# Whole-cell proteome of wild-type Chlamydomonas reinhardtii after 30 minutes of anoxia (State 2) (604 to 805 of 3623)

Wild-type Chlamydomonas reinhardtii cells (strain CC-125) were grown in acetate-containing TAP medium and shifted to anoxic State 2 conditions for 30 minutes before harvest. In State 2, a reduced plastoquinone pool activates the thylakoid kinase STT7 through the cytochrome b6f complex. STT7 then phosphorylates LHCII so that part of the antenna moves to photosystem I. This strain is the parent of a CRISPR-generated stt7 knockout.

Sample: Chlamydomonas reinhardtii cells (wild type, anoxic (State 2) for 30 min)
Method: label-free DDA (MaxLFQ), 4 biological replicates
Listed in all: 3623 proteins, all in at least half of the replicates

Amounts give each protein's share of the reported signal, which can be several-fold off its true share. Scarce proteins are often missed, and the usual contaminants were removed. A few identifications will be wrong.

gene name,description,abundance (%)
CHLRE_09g410650v5,HIS1 N-5-phosphoribosyl-ATP transferase aka Cre09.g410650_4532.1,0.027
CHLRE_13g565260v5,__unknown protein__,0.027
CHLRE_05g238650v5,PHC5 Pherophorin-chlamydomonas homolog 5,0.027
CHLRE_09g405050v5,ATPVD2 Vacuolar ATP synthase subunit D aka Cre09.g405050_4532.1,0.027
CHLRE_06g275050v5,GGH2 Gamma-glutamyl hydrolase aka Cre06.g275050_4532.1 aka Cre06.g275050_4532.2 aka Cre06.g275050_4532.3,0.027
CHLRE_05g233305v5,__unknown protein__ aka Cre05.g233305_4532.1,0.027
CHLRE_03g183100v5,TIM22B translocase of inner mitochondrial membrane 22 homolog aka Cre03.g183100_4532.1,0.027
CHLRE_09g401515v5,__unknown protein__ aka Cre09.g401515_4532.1,0.027
CHLRE_01g004450v5,CPLD42 conserved expressed membrane protein aka Cre01.g004450_4532.1 aka Cre01.g004450_4532.2,0.027
CHLRE_17g726750v5,SHKA1 3-deoxy-D-arabino-heptulosonate 7-phosphate synthetase aka DHAPS1 aka Cre17.g726750_4532.1 aka Cre17.g726750_4532.3,0.027
CHLRE_06g307200v5,__unknown protein__ aka Cre06.g307200_4532.1,0.027
Cre10.g459200.t1.2,"PMA2 P-type ATPase/cation transporter, plasma membrane aka Cre10.g459200_4532.3 aka Cre10.g459200_4532.2",0.027
CHLRE_09g388467v5,Similar to GDP dissociation inhibitor GDI1 aka Cre09.g388467_4532.1,0.027
CHLRE_14g614300v5,__unknown protein__ aka Cre14.g614300_4532.1,0.027
CHLRE_16g673550v5,CGLD36 5-methyl thioribose kinase-related protein,0.027
CHLRE_09g417200v5,__unknown protein__ aka Cre09.g417200_4532.1,0.027
CHLRE_17g715500v5,__unknown protein__ aka Cre17.g715500_4532.1,0.027
CHLRE_03g193950v5,"Ferredoxin Thioredoxin Reductase, catalytic chain aka FTRC3 aka Cre03.g193950_4532.1",0.027
CHLRE_12g490000v5,"EIF2A Eukaryotic translation initiation factor 2 subunit 1, eIF2-alpha subunit aka Cre12.g490000_4532.1",0.027
CHLRE_12g519350v5,PHB2 Prohibitin,0.027
CHLRE_10g427250v5,PRO1 Profilin aka Cre10.g427250_4532.1,0.026
CHLRE_01g050550v5,__unknown protein__ aka Cre01.g050550_4532.1,0.026
CHLRE_07g318750v5,PURM Aminoimidazole Ribonucleotide synthetase aka PURM1 aka Cre07.g318750_4532.1,0.026
CHLRE_12g510050v5,"CTH1 Copper target homolog 1, chloroplast precursor, functional variant",0.026
CHLRE_12g513750v5,"GRX1 Glutaredoxin, CPYC type",0.026
CHLRE_06g293150v5,PGM12 Phosphoglycerate mutase aka Cre06.g293150_4532.1,0.026
CHLRE_03g146247v5,NUOS4 NADH:ubiquinone oxidoreductase 18 kDa subunit,0.026
CHLRE_07g357350v5,GLB1 Nitrogen regulatory protein PII aka Cre07.g357350_4532.1,0.026
CHLRE_06g279150v5,TSD2 Aspartyl-tRNA synthetase aka Cre06.g279150_4532.1,0.026
CHLRE_03g166050v5,SBD1 Selenium binding protein aka Cre03.g166050_4532.1,0.026
CHLRE_02g104900v5,FAP204 Flagellar Associated Protein 204 aka Cre02.g104900_4532.1,0.026
Cre02.g080650.t1.2,HSP90B Heat shock protein 90B aka Cre02.g080650_4532.1 aka Cre02.g080650_4532.2 aka Cre02.g080650_4532.3,0.026
YPTC1,GTP-binding protein YPTC1,0.026
CHLRE_02g147900v5,PYK5 Pyruvate kinase aka Cre02.g147900_4532.1,0.026
CHLRE_10g452450v5,TIC110 110 kDa translocon at the inner membrane of chloroplasts aka Cre10.g452450_4532.1,0.026
CHLRE_12g486100v5,CLPP5 active subunit of the chloroplast ClpP complex aka Cre12.g486100_4532.1 aka Cre12.g486100_4532.4,0.026
CHLRE_12g560300v5,__unknown protein__ aka Cre12.g560300_4532.1,0.026
CHLRE_02g142206v5,__unknown protein__ aka Cre02.g142206_4532.2,0.026
Cre02.g085450.t1.2,CPX1 Coproporphyrinogen III oxidase aka Cre02.g085450_4532.1,0.026
CHLRE_06g278170v5,FAP237 Flagellar Associated Protein 237 aka Cre06.g278170_4532.1,0.026
CHLRE_10g450400v5,NUO5 NADH:ubiquinone oxidoreductase 24 kDa subunit aka Cre10.g450400_4532.1,0.026
Cre06.g272900.t1.2,AOF3 Flavin-containing amine oxidase aka Cre06.g272900_4532.1,0.026
CHLRE_01g032650v5,TAL1 Transaldolase aka Cre01.g032650_4532.1 aka Cre01.g032650_4532.2,0.026
CHLRE_03g177200v5,"CRB3 RNA-binding protein C3, CELF family, subunit of CHLAMY1",0.026
CHLRE_02g097950v5,__unknown protein__ aka Cre02.g097950_4532.1,0.026
CHLRE_04g215850v5,IPA1 Importin alpha aka Cre04.g215850_4532.1,0.026
CHLRE_17g741450v5,CPN60B1 Chaperonin 60B1 aka Cre17.g741450_4532.1,0.026
CHLRE_03g169400v5,UXS1 UDP-glucuronic acid decarboxylase for UDP-Xylose synthesis aka Cre03.g169400_4532.1,0.026
CHLRE_12g529950v5,"EIF4G1 Eukaryotic translation initiation factor 4, gamma subunit",0.026
CHLRE_02g082250v5,HSK2 Homoserine kinase aka Cre02.g082250_4532.1 aka Cre02.g082250_4532.2,0.026
CHLRE_05g244950v5,__unknown protein__ aka Cre05.g244950_4532.1,0.025
CHLRE_06g254400v5,FUM1 Fumarate hydratase,0.025
CHLRE_01g015000v5,NAGK1 Acetylglutamate kinase aka Cre01.g015000_4532.1,0.025
CHLRE_17g705000v5,FAP223 Flagellar Associated Protein 223 aka Cre17.g705000_4532.1 aka Cre17.g705000_4532.2,0.025
Cre09.g387171.t1.1,"RHM1 nucleotide-rhamnose synthase/epimerase-reductase, dTDP-4-dehydrorhamnose reductase / dTDP-6-deoxy-L-mannose dehydrogenase aka Cre09.g387171.t2.1",0.025
CHLRE_16g685550v5,OASTL4 O-acetylserine (Thiol)-lyase/cysteine synthase or Cysteine Synthase aka Cre16.g685550_4532.1,0.025
CHLRE_03g156950v5,QCR8 Ubiquinol:cytochrome c oxidoreductase 9 kDa subunit aka Cre03.g156950_4532.1,0.025
CHLRE_13g573900v5,NSS3 Sodium:solute symporter aka Cre13.g573900_4532.1 aka Cre13.g573900_4532.6 aka Cre13.g573900_4532.7 aka Cre13.g573900_4532.4 aka Cre13.g573900_4532.5,0.025
CHLRE_07g337650v5,"PDC1 Mitochondrial pyruvate dehydrogenase complex, E1 component, alpha subunit aka Cre07.g337650_4532.1",0.025
CHLRE_16g687300v5,CPLD61 Conserved in the Plant Lineage and Diatoms aka Cre16.g687300_4532.1,0.025
CHLRE_03g208050v5,HAD1 3-hydroxyacyl-[acyl-carrier-protein] dehydratase,0.025
CHLRE_12g544114v5,CYN20-6 Cyclophilin,0.025
CHLRE_17g710150v5,RPT4 26S proteasome regulatory subunit aka Cre17.g710150_4532.1,0.025
CHLRE_02g111450v5,TEF4 Rhodanese-like protein aka Cre02.g111450_4532.1,0.025
CHLRE_01g007700v5,__unknown protein__ aka Cre01.g007700_4532.1,0.025
CHLRE_12g515650v5,"EIF3K Eukaryotic translation initiation factor 3, subunit K aka Cre12.g515650_4532.1",0.025
CHLRE_11g476550v5,ADH11 Alcohol dehydrogenase aka Cre11.g476550_4532.1,0.025
CHLRE_03g176250v5,ATPVD1 Vacuolar ATP synthase subunit D aka Cre03.g176250_4532.1,0.025
CHLRE_12g498550v5,CHLM Mg protoporphyrin IX S-adenosyl methionine O-methyl transferase aka CHLM1 aka Cre12.g498550_4532.1,0.025
FAP,"Fatty acid photodecarboxylase, chloroplastic",0.025
CHLRE_10g429100v5,__unknown protein__,0.024
CHLRE_03g200250v5,ICL3 Putative isocitrate lyase/malate synthase aka Cre03.g200250_4532.1,0.024
CHLRE_09g407700v5,CEP1 Cysteine endopeptidase aka Cre09.g407700_4532.1,0.024
CHLRE_06g276550v5,HTB2 Histone H2B aka HTB1 aka Cre06.g276900_4532.1 aka Cre06.g276900.t1.2 aka Cre06.g276550_4532.1,0.024
CHLRE_16g676314v5,"EIF3H Eukaryotic translation initiation factor 3, subunit H aka Cre16.g676314_4532.1",0.024
CHLRE_17g718500v5,"MMP1 Matrix metalloproteinase, gamete lytic enzyme (G-lysin)",0.024
CHLRE_03g144627v5,CGS1 Cystathionine gamma-synthase aka Cre03.g144627_4532.1 aka Cre03.g144627_4532.2,0.024
Cre06.g251500.t1.2,SPS1 Spermine synthase aka Cre06.g251500_4532.1,0.024
CHLRE_12g503550v5,"MEC1 2-C-methyl-D-erythritol 2,4-cyclodiphosphate synthase aka Cre12.g503550_4532.1",0.024
CHLRE_01g014350v5,"PRX5 Peroxiredoxin, type II aka Cre01.g014350_4532.1",0.024
CHLRE_01g055453v5,"ALS2 Acetolactate synthase, small subunit aka Cre01.g055453_4532.1",0.024
CHLRE_17g703700v5,SCLB1 Succinate-CoA ligase beta chain aka Cre17.g703700_4532.1,0.024
CHLRE_16g677450v5,__unknown protein__ aka Cre16.g677450_4532.1,0.024
CHLRE_10g423500v5,HMOX1 Heme oxygenase aka Cre10.g423500_4532.1,0.024
CHLRE_05g237400v5,DAE1 Diaminopimelate epimerase,0.024
CHLRE_04g221400v5,__unknown protein__ aka Cre04.g221400_4532.1,0.024
CHLRE_03g193850v5,SCLA1 Succinyl-CoA ligase alpha chain aka Cre03.g193850_4532.1,0.024
CHLRE_06g294750v5,CHLG Chlorophyll synthetase aka CHLG1 aka Cre06.g294750_4532.1,0.024
CHLRE_03g190100v5,"EIF3B Eukaryotic translation initiation factor 3, subunit B aka Cre03.g190100_4532.1",0.024
CHLRE_16g672800v5,GMP1 GDP-mannose phosphorylase aka Cre16.g672800_4532.1,0.024
CHLRE_09g407600v5,Conserved TenA familiy member aka Cre09.g407600_4532.1,0.024
CHLRE_11g468300v5,SAR1 Sar-type small GTPase aka Cre11.g468300_4532.1,0.024
CHLRE_10g439850v5,__unknown protein__ aka Cre10.g439850_4532.1,0.024
CHLRE_01g017600v5,Putative quinoprotein,0.023
CHLRE_17g738050v5,AGG4 Aggregation 4,0.023
CHLRE_02g142146v5,NmrA-like domain-containing protein,0.023
CHLRE_02g103300v5,Uncharacterized protein,0.023
CHLRE_01g048950v5,PYR5 Uridine 5'- monophosphate synthase,0.023
CHLRE_10g439900v5,HSP70G ER-located HSP110/SSE-like protein aka Cre10.g439900_4532.6 aka Cre10.g439900_4532.7,0.023
CHLRE_12g537450v5,COX13 Mitochondrial cytochrome c oxidase 12 kDa subunit aka Cre12.g537450_4532.1,0.023
CHLRE_02g078100v5,"EIF5B1 Eukaryotic initiation factor, eIF-5B aka Cre02.g078100_4532.1",0.023
Cre09.g415850.t1.2,CAG3 Gamma carbonic anhydrase aka Cre09.g415850_4532.1,0.023
CHLRE_13g562150v5,__unknown protein__,0.023
CHLRE_16g654500v5,"EIF3F Eukaryotic translation initiation factor 3, subunit F aka Cre16.g654500_4532.1",0.023
CHLRE_07g338451v5,"FBP1 Fructose-1,6-bisphosphatase",0.023
Cre10.g435800.t1.2,CSP41B Chloroplast stem-loop-binding protein 41b aka Cre10.g435800_4532.1,0.023
CHLRE_09g394550v5,RPPK2 ribose-phosphate pyrophosphokinase,0.023
CHLRE_07g314150v5,ZDS1 Zeta-carotene desaturase aka Cre07.g314150_4532.1,0.023
CHLRE_15g635067v5,__unknown protein__,0.023
CHLRE_02g142800v5,TRXz thioredoxin-related protein aka TRXZ1 aka Cre02.g142800_4532.1,0.023
CHLRE_02g095146v5,__unknown protein__,0.023
CHLRE_06g293850v5,Uncharacterized protein,0.022
CHLRE_12g551950v5,CGL38 Conserved in the Green Lineage aka LTD1 aka Cre12.g551950_4532.1,0.022
CHLRE_10g440050v5,CSP41A Chloroplast stem-loop-binding protein 41a aka Cre10.g440050_4532.1,0.022
Cre01.g052250.t1.2,"TRXx Thioredoxin x, chloroplastic aka TRXX1 aka Cre01.g052250_4532.1",0.022
CHLRE_12g516450v5,CAG1 Gamma carbonic anhydrase,0.022
CHLRE_12g553678v5,__unknown protein__,0.022
CHLRE_12g531550v5,"EIF5B3 Eukaryotic translation initiation factor 2, beta subunit aka Cre12.g531550_4532.1",0.022
CHLRE_03g189400v5,TSS2 Seryl-tRNA(Sec) synthetase aka Cre03.g189400_4532.1,0.022
Cre01.g049950.t1.1,VLE1 Sporangin aka Cre01.g049950_4532.1,0.022
CHLRE_14g619100v5,CLPR1 inactive subunit of chloroplast ClpP complex aka Cre14.g619100_4532.1,0.022
CHLRE_06g284750v5,EFG3 Translation elongation factor Tu family protein aka Cre06.g284750_4532.1,0.022
CHLRE_03g194350v5,__unknown protein__ aka Cre03.g194350_4532.1,0.022
CHLRE_02g100200v5,NUOP3 NADH:ubiquinone oxidoreductase 22 kDa subunit aka Cre02.g100200_4532.1,0.022
CHLRE_09g391023v5,__unknown protein__ aka Cre09.g391023_4532.1,0.022
CHLRE_17g700750v5,GPR1/FUN34/YaaH family membrane protein aka GFY3 aka Cre17.g700750_4532.1,0.022
CHLRE_14g616100v5,"FKB53 Peptidyl-prolyl cis-trans isomerase, FKBP-type aka Cre14.g616100_4532.1",0.022
CHLRE_07g356400v5,"POC7 similar to GMP phosphodiesterase, delta subunit aka Cre07.g356400_4532.1 aka Cre07.g356400_4532.2",0.022
CHLRE_06g308850v5,Uncharacterized protein,0.022
CHLRE_16g693600v5,FAP137 Hydroxyproline-rich Flagellar Associated Protein137 aka Cre16.g693600_4532.2 aka Cre16.g693600.t2.1,0.022
CHLRE_05g242000v5,"CHLD Magnesium chelatase subunit D, chloroplast precursor aka CHLD1 aka Cre05.g242000_4532.1",0.022
YPTC5,GTP-binding protein YPTC5,0.022
CHLRE_12g492600v5,FAP346 FAS Domain Flagellar Associated Protein 346 aka Cre12.g492600_4532.1,0.021
CHLRE_17g734900v5,__unknown protein__,0.021
CHLRE_08g366400v5,RAD23 UV excision repair protein,0.021
CHLRE_04g214502v5,UGE UDP-D-glucose/UDP-D-galactose 4-epimerase 5 aka UGE1 aka Cre04.g214502_4532.1,0.021
CHLRE_12g558450v5,SPD1 Spermidine synthase,0.021
CHLRE_03g164300v5,__unknown protein__ aka Cre03.g164300_4532.1,0.021
CHLRE_03g202950v5,TRX14 EF-Hand domain-containing thioredoxin aka CRX1 aka Cre03.g202950_4532.1,0.021
CHLRE_13g564250v5,"EIF3A Eukaryotic translation initiation factor 3, subunit A",0.021
CHLRE_12g507150v5,__unknown protein__ aka Cre12.g507150_4532.4 aka Cre12.g507150_4532.3,0.021
CHLRE_12g526800v5,"6-phosphogluconate dehydrogenase, decarboxylating aka Cre12.g526800_4532.3",0.021
CHLRE_08g368850v5,__unknown protein__ aka Cre08.g368850_4532.1,0.021
CHLRE_17g729150v5,__unknown protein__ aka Cre17.g729150_4532.1,0.021
CHLRE_13g565450v5,PURB Adenylosuccinate lyase aka PURB1 aka Cre13.g565450_4532.1,0.021
CHLRE_12g555450v5,PMK inositol-tetrakisphosphate 5-kinase aka Cre12.g555450_4532.1,0.021
CHLRE_11g467640v5,__unknown protein__ aka Cre11.g467640_4532.1,0.021
CHLRE_13g573250v5,__unknown protein__ aka Cre13.g573250_4532.1,0.021
CHLRE_06g278255v5,__unknown protein__ aka Cre06.g278255_4532.1,0.021
CHLRE_11g481500v5,HIS7 Imidazole glycerol phosphate synthase,0.021
Cre06.g268600.t1.2,NAB1 Nucleic acid binding protein aka Cre06.g268600_4532.2,0.021
CHLRE_11g477950v5,__unknown protein__ aka Cre11.g477950_4532.1,0.021
CHLRE_01g026450v5,SRS1 Serine/arginine-rich pre-mRNA splicing factor aka Cre01.g026450_4532.3 aka Cre01.g026450_4532.2,0.021
CHLRE_02g079700v5,PYR2 Aspartate carbamoyltransferase aka Cre02.g079700_4532.1,0.021
CHLRE_03g213537v5,__unknown protein__ aka EGD1 aka Cre03.g213537_4532.1,0.02
CHLRE_01g016300v5,CAM3 Calmodulin-like protein aka Cre01.g016300_4532.1,0.02
CHLRE_13g603900v5,TSF1 Phenylalanyl-tRNA synthetase,0.02
CHLRE_17g697450v5,__unknown protein__ aka Cre17.g697450_4532.1,0.02
CHLRE_03g182450v5,__unknown protein__ aka Cre03.g182450_4532.1,0.02
CHLRE_17g741000v5,__unknown protein__ aka Cre17.g741000_4532.1,0.02
Cre09.g415700.t1.2,CAH3 Carbonic anhydrase 3 aka Cre09.g415700_4532.1,0.02
CHLRE_09g414050v5,Nucleoside-triphosphatase RuvB-like protein aka RVB1 aka Cre09.g414050_4532.2 aka Cre09.g414050_4532.3 aka Cre09.g414050_4532.7,0.02
CHLRE_07g315100v5,__unknown protein__ aka Cre07.g315100_4532.2,0.02
CHLRE_03g152150v5,__unknown protein__ aka Cre03.g152150_4532.2,0.02
CHLRE_12g550400v5,"GRX2 Glutaredoxin, CPYC type",0.02
CHLRE_01g020918v5,PREP1 Presequence protease,0.02
CHLRE_17g743897v5,PRX7 Peroxiredoxin aka Cre17.g743897_4532.1,0.02
CHLRE_03g145647v5,__unknown protein__,0.02
CHLRE_05g248100v5,Uncharacterized protein,0.02
CHLRE_14g623000v5,Phosphoglycolate phosphatase/2-deoxygucose-6-phosphate phosphatase aka Cre14.g623000_4532.1,0.02
CHLRE_08g365400v5,PRPL31 Chloroplast ribosomal protein L31 aka Cre08.g365400_4532.1,0.02
CHLRE_01g029750v5,DAAK1 ODA5-Associated Adenylate Kinase,0.02
CHLRE_01g027800v5,ATPVH Vacuolar ATP synthase subunit H aka ATPVH1 aka Cre01.g027800_4532.1,0.02
CHLRE_16g691800v5,FLVB thylakoid flavodiiron protein aka FLVB1 aka Cre16.g691800_4532.1 aka Cre16.g691800_4532.2,0.02
CHLRE_17g708750v5,NSG1 Nitrogen-starvation/gametogenesis expressed protein,0.02
CHLRE_03g198950v5,CGL30 Conserved in the Green Lineage aka Cre03.g198950_4532.1,0.02
CHLRE_03g203000v5,__unknown protein__ aka Cre03.g203000_4532.1,0.019
CHLRE_08g375500v5,ATF1 Glucosamine-fructose-6-phosphate aminotransferase aka Cre08.g375500_4532.1,0.019
CHLRE_03g146527v5,GSD1 Glutamic-gamma-semialdehyde dehydrogenase aka Cre03.g146527_4532.1,0.019
CHLRE_12g492300v5,NUO10 NADH:ubiquinone oxidoreductase subunit 10 aka Cre12.g492300_4532.1 aka Cre12.g492300_4532.2,0.019
CHLRE_01g001100v5,__unknown protein__ aka Cre01.g001100_4532.1,0.019
CHLRE_06g273413v5,__unknown protein__ aka Cre06.g273413_4532.1,0.019
CHLRE_03g180800v5,HDA16 Histone deacetylase aka Cre03.g180800_4532.1,0.019
CHLRE_11g467400v5,__unknown protein__,0.019
Cre05.g247600.t1.2,UBC2 E2 Ubiquitin conjugating enzyme aka Cre05.g247600_4532.1,0.019
CHLRE_17g734548v5,Pyruvate phosphate dikinase aka PPD2 aka Cre17.g734548_4532.1,0.019
CHLRE_17g724200v5,LAL1 La protein aka Cre17.g724200_4532.1,0.019
CHLRE_01g042800v5,"DVR1 3,8-divinyl protochlorophyllide a 8-vinyl reductase, chloroplast precursor aka Cre01.g042800_4532.1",0.019
Cre06.g253350.t1.2,"GCSH Glycine cleavage system H protein, mitochondrial",0.019
CHLRE_16g693601v5,ISG2 Hydroxyproline-rich cell wall protein aka Cre16.g693601_4532.1,0.019
CHLRE_01g010400v5,FAP380 Flagellar Associated Membrane Protein 380 aka Cre01.g010400_4532.1,0.019
CHLRE_09g402775v5,__unknown protein__ aka VTC4 aka Cre09.g402775_4532.1,0.019
CHLRE_05g245900v5,BCA2 Branched-chain amino acid aminotransferase,0.019
CHLRE_06g269450v5,"EIF3G Eukaryotic translation initiation factor 3, subunit G aka Cre06.g269450_4532.1",0.019
CHLRE_02g117900v5,HEL11 DEAD/DEAH box family ATP dependent helicase aka Cre02.g117900_4532.1,0.019
CHLRE_16g663400v5,LCI11A Low-CO2-inducible membrane protein aka BST2 aka Cre16.g663400_4532.1 aka Cre16.g663400.t2.1,0.019
CHLRE_03g145747v5,Chorismate synthase aka SHKH1 aka Cre03.g145747_4532.1 aka Cre03.g145747_4532.2,0.019
CHLRE_12g512000v5,__unknown protein__ aka Cre12.g512000_4532.1,0.019
CHLRE_09g390763v5,FAP354 Rab-like GTP-Binding Flagellar Associated Protein 354 aka Cre09.g390763_4532.1,0.019
ERY2,Large ribosomal subunit protein uL22c,0.019
CHLRE_06g298100v5,SUI1A Translation initiation protein aka Cre06.g298100_4532.2,0.019
CHLRE_10g422600v5,NUO6 NADH:ubiquinone oxidoreductase 51 kDa subunit,0.019